## ybgI (GTP cyclohydrolase 1 type 2 homolog) in Escherichia coli [P0AFP6]

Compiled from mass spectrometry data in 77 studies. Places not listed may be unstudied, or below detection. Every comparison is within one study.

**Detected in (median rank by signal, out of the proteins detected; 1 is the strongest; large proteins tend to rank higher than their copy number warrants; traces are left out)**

  cultured cells (Escherichia coli with Escherichia phage hildybeyeler) [no. 330 of 2400 (1 study)]
  adhered cells [no. 360 of 1000 (1 study)]
  cultured cells (Escherichia coli with Eggerthella lenta) [no. 470 of 1300 (1 study)]
  cultured cells [no. 550 of 1600 (63 studies, middle half 410 to 770)]
  bdelloplasts (Escherichia coli with Bdellovibrio bacteriovorus) [no. 360 of 670 (1 study)]
  cultured cells (Escherichia coli with Piromyces finnis) [no. 610 of 1600 (1 study)]
  biofilm [no. 710 of 2100 (2 studies, 400 to 1000)]
  cultured cells (Escherichia coli with Escherichia virus T7) [no. 880 of 2700 (1 study)]
  SNU-C5 cells (Homo sapiens with Escherichia coli) [no. 6300 of 9100 (1 study)]

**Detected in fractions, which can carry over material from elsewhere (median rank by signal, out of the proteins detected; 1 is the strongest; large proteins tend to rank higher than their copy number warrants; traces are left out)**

  cultured cells, soluble high molecular weight fraction [no. 110 of 1800 (1 study)]
  cultured cells, soluble fraction [no. 400 of 2100 (1 study)]
  culture medium (Escherichia phage lambda with Escherichia coli) [no. 360 of 1500 (1 study)]
  cultured cells, insoluble fraction [no. 500 of 2000 (2 studies, 490 to 510)]

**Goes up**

  fur deletion vs wild type, aerobic growth [Escherichia coli K-12 MG1655 cells grown in MOPS glucose minimal medium]: 2.4-fold (n=3)
  early stationary phase vs exponential phase [Escherichia coli K-12 DH5α cells grown in M9LB medium]: 1.4-fold (n=3)
  nitroxoline-resistant mutant M1 vs wild type [Escherichia coli ATCC 25922 grown to early stationary phase in Mueller-Hinton broth]: 2.3-fold (n=4)
  nitroxoline-resistant mutant M7 vs wild type [Escherichia coli ATCC 25922 grown to early stationary phase in Mueller-Hinton broth]: 2.3-fold (n=4)
  lon E240K suppressor vs rnpA49 parent, both at 30 C [Escherichia coli K-12 MG1655 cultures]: 1.4-fold (n=2)
  lon E240K suppressor vs rnpA49 parent, both at 40 C [Escherichia coli K-12 MG1655 cultures]: 1.3-fold (n=2)
  evolved clones after 18 rounds of adaptive evolution vs starting unevolved strain [engineered fermentation-deficient Escherichia coli CM15 strain expressing the rBOX fatty-alcohol pathway, grown on glucose in M9 medium]: 2.9-fold (n=3)
  EPEC-0 infection (2 h) vs uninfected [human SNU-C5 colorectal cancer cells]: 2.8-fold (n=2)
  EPEC-1 infection (2 h) vs uninfected [human SNU-C5 colorectal cancer cells]: 13-fold (n=2)
  EPEC-2 infection (2 h) vs uninfected [human SNU-C5 colorectal cancer cells]: 11-fold (n=2)
  EPEC-1 TirAA infection (2 h) vs uninfected [human SNU-C5 colorectal cancer cells]: 15-fold (n=2)

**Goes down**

  90 min outgrowth vs stationary phase (0 min) [Escherichia coli K-12 cells growing in LB]: 3.5-fold (n=2)
  relA spoT double mutant vs wild type [Escherichia coli MG1655 cultures grown to mid-log phase]: 1.8-fold (n=3)
  hfq deletion vs wild type [Escherichia coli K-12 MG1655 cells grown in Gutnick minimal medium and nitrogen-starved for 24 h]: 1.6-fold (n=3)
  reduced CM-AMP1 (sub-lethal) vs untreated [Escherichia coli K-12 cultures]: 1.5-fold (n=5)
  nitroxoline-resistant mutant M10 vs wild type [Escherichia coli ATCC 25922 grown to early stationary phase in Mueller-Hinton broth]: 2.1-fold (n=4)
  tusA deletion vs wild type [Escherichia coli BW25113 cells grown anaerobically in LB with nitrate]: 1.6-fold (n=3)
  mnmA deletion vs wild type [Escherichia coli BW25113 cells grown anaerobically in LB with nitrate]: 1.5-fold (n=3)
  glucose plus casamino acids vs glucose only, wild type [Escherichia coli BW25113 cells grown in M9 minimal medium]: 1.5-fold (n=3)
  glucose plus casamino acids vs glucose only, strain LY177 [Escherichia coli cells grown in M9 minimal medium]: 1.7-fold (n=3)

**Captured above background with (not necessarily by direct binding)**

  DXPS-ABP 1 adduct pull-down vs biotin control [pull-downs from Escherichia coli MG1655 lysate with immobilized DXPS-ABP 1 adducts]: 6.9-fold (n=3, technical repeats)

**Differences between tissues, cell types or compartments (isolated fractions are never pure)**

  Tris/Triton X-100-soluble fraction vs Tris-soluble fraction [Escherichia coli K-12 MG1655 cells grown in LB to early stationary phase]: quantified only in Tris-soluble (n=3)